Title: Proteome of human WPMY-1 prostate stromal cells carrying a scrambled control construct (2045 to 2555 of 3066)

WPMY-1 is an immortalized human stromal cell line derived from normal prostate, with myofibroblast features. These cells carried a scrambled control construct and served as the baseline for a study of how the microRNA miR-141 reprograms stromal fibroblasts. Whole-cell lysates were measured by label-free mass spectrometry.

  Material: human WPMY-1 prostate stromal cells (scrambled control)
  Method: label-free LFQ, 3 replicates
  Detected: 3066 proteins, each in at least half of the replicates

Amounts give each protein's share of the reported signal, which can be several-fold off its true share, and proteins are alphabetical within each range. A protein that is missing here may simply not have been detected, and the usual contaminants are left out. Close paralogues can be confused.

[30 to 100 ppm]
  DDX52
  GGCT
  KIF23
  LSM4
  MPG
  MRPS9
  PCNP
  PGRMC2
  SCCPDH
  SNX9
  SPAG5
  STUB1
  SUMF2
  UTP20
  WDR11

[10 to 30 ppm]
  AAAS
  AACS
  AAK1
  AAMP
  AAR2
  AARS2
  AATF
  ABRACL
  ABT1
  ACOT9
  ADAM10
  ADAM9
  AK3
  AK4
  AKAP8
  AKT1
  ALKBH5
  ANKHD1
  ANKLE2
  ANPEP
  AP2S1
  AP3S1
  APOL2
  APOO
  APPL1
  ARFGAP2
  ARFIP1
  ARHGAP18
  ARL6IP5
  ARMCX3
  ARMT1
  ARPP19
  ASCC3
  ASF1A
  ASPSCR1
  ATP1B1
  ATP5ME
  ATP6AP1
  ATP6V1F
  ATP6V1G1
  ATP6V1H
  ATXN2
  AURKA
  AURKB
  AXL
  B4GALT1
  BAG5
  BCL10
  BLOC1S2
  BLVRB
  BOD1L1
  BPNT2
  BTAF1
  BUD23
  BUD31
  C9orf78
  CAP2
  CASP3
  CBL
  CCDC12
  CCDC22
  CD2BP2
  CDC123
  CDC42BPB
  CDCA8
  CDCP1
  CEP43
  CERS2
  CHCHD2/CHCHD2P9
  CKS1B
  CLASP1
  CLPP
  CLPTM1
  CMSS1
  CMTR1
  CNOT2
  CNPY3
  CNRIP1
  COA7
  COL6A2
  COMMD8
  COPG2
  COQ9
  COX7A2L
  CPSF2
  CPT1A
  CRYZ
  CSTF2T
  CTCF
  CUL5
  CWC15
  CYB5A
  DAD1
  DAPK3
  DARS2
  DBR1
  DCAF13
  DCAF7
  DCK
  DCPS
  DCTN3
  DCUN1D1
  DHPS
  DHX16
  DHX38
  DIAPH3
  DLG1
  DNPEP
  DOHH
  DPP9
  DR1
  DUSP12
  ECD
  ECH1
  ECHDC1
  EDC3
  EEF1A2
  EEFSEC
  EFL1
  EIF2B5
  EMC7
  ENOPH1
  ENY2
  EPS15
  EPS8
  ERAL1
  ESYT2
  ETHE1
  EXOC7
  EXOSC8
  EXOSC9
  FAHD2A/FAHD2B
  FDFT1
  FDXR
  FILIP1L
  FKBP14
  FKBP8
  FKBP9
  FLAD1
  FRG1
  FSTL1
  GABARAPL1/GABARAP
  GABARAPL2
  GABPA
  GADD45GIP1
  GATAD2A
  GBP1
  GCSH
  GEMIN4
  GET4
  GFUS
  GGH
  GID8
  GJA1
  GLIPR2
  GLYR1
  GMPPA
  GNA11
  GNL1
  GNL3L
  GOLGA3
  GOLGA4
  GOLM1
  GOLT1B
  GPAM
  GRIPAP1
  GSK3A
  HCCS
  HECTD1
  HEXA
  HLTF
  HMMR
  HOOK3
  HS2ST1
  HSPA4L
  HTRA2
  ICAM1
  ILVBL
  IMP3
  IMPA1
  INCENP
  ISOC1
  ITCH
  IWS1
  KANK2
  KCTD5
  KDM3B
  KDSR
  KGD4
  KIF20A
  KIF2A
  LAMTOR3
  LARP7
  LEMD2
  LIMS1
  LIN7C
  LLPH
  LMF2
  LNPEP
  LOXL2
  LRRC40
  LRWD1
  LSG1
  LSM12
  LSM14B
  LUC7L
  LYPLA2
  MACROD1
  MAGED1
  MAK16
  MAP3K20
  MAPK14
  MCRIP1
  MCU
  ME1
  MEAK7
  MED1
  MEPCE
  MFN2
  MGME1
  MMP14
  MOB4
  MORF4L1
  MORF4L2
  MRFAP1
  MRPL11
  MRPL14
  MRPL15
  MRPL16
  MRPL21
  MRPL41
  MRPL44
  MRPL49
  MRPL50
  MRPL54
  MRPS2
  MRPS31
  MRPS34
  MSTO1
  MTA1
  MTCH1
  MTHFD1L
  MTX1
  MXRA7
  MYADM
  MYCBP
  MYO1E
  NAA25
  NAPG
  NAV1
  NCBP2
  NCDN
  NCK1
  NCS1
  NDC80
  NDUFA12
  NDUFA2
  NDUFA5
  NDUFB8
  NDUFB9
  NDUFS5
  NDUFS7
  NDUFV2
  NECTIN2
  NELFA
  NFKB1
  NFU1
  NHERF1
  NHLRC2
  NIBAN1
  NIF3L1
  NIP7
  NIPSNAP1
  NOB1
  NOL10
  NOL7
  NOP14
  NOP53
  NOTCH2
  NT5C2
  NUBP1
  NUDCD3
  NUDT1
  NUP37
  NVL
  OSBPL11
  OSBPL8
  OSBPL9
  P3H3
  PACSIN3
  PAIP1
  PALS2
  PAPOLA
  PATL1
  PAWR
  PDIA5
  PEX14
  PIGS
  PIP5K1A
  PKN2
  PLAUR
  PLBD2
  PLIN2
  PLPBP
  PLS1
  PLXNB2
  PMVK
  PNO1
  POGLUT3
  POLA2
  POLR2E
  PON2
  PPAN
  PPID
  PPIE
  PPIL3
  PPIL4
  PPP1R10
  PPP1R2
  PPP4C
  PPWD1
  PRAF2
  PRC1
  PRCC
  PRCP
  PRIM1
  PRKCI
  PRKRA
  PROCR
  PRP4K
  PRPF38A
  PRPF38B
  PSMB9
  PSME3IP1
  PSME4
  PSMG2
  PTK2
  PTPN12
  PTPN2
  PTPN23
  PUDP
  PUM1
  PURA
  PURB
  PWP1
  PXDN
  PYCR3
  QRICH1
  QTRT1
  RAB35
  RAB5A
  RAB8A
  RABEPK
  RACGAP1
  RAD23A
  RASA1
  RBM17
  RBM22
  RBM42
  RCOR1
  RDH11
  RELA
  REXO4
  RFC1
  RFTN1
  RGS10
  RIOX2
  RNMT
  RPE
  RPIA
  RPL34
  RPL7L1
  RPP40
  RPRD1A
  RPRD2
  RRP7A
  RTCA
  RTF1
  RUFY1
  SACM1L
  SAFB2
  SCAF11
  SCAF4
  SCAMP1
  SCO1
  SDF2
  SEC24B
  SENP3
  SETD7
  SF3B5
  SH2D4A
  SH3BP4
  SH3GLB1
  SH3KBP1
  SHCBP1
  SHPK
  SKIC3
  SLC25A10
  SLC30A7
  SLC43A3
  SLC4A1AP
  SMAD3
  SMAD4
  SMARCA1
  SMARCB1
  SMG1
  SNAP23
  SNAP29
  SP100
  SPART
  SPC24
  SPTLC1
  SRA1
  SRC
  SRSF4
  STAG2
  STK10
  STK26
  STK4
  STOM
  STRN
  STX12
  STX4
  STX7
  SUCLA2
  SUN1
  SUN2
  SUPV3L1
  SUZ12
  SWAP70
  SYNJ2
  TACC1
  TBC1D10B
  TBC1D13
  TELO2
  THOC5
  THYN1
  TIA1
  TIGAR
  TIMM8A
  TIMM9
  TMA16
  TMED2
  TMEM126A
  TMX2
  TNFAIP2
  TNS3
  TOM1
  TOMM6
  TOP2B
  TP53BP2
  TPBG
  TPP1
  TPRKB
  TRMT1
  TST
  TUBA4A
  TUBGCP2
  TXLNG
  TYMS
  UBE2G2
  UBE2H
  UBE2L6
  UBE4A
  UBR5
  UBXN7
  UFC1
  UFL1
  UPF3B
  UQCC2
  UTP14A
  UTP18
  UTP3
  UTP6
  VAC14
  VAMP3
  VPS28
  WASHC5
  WBP11
  WDR18
  WDR4
  WDR44
  WDR46
  WDR74
  XAB2
  XPO7
  YES1
  YIF1B
  YLPM1
  YME1L1
  YTHDF3
  ZC3H11A
  ZCCHC8
  ZNF281
  ZNF593
  ZNF638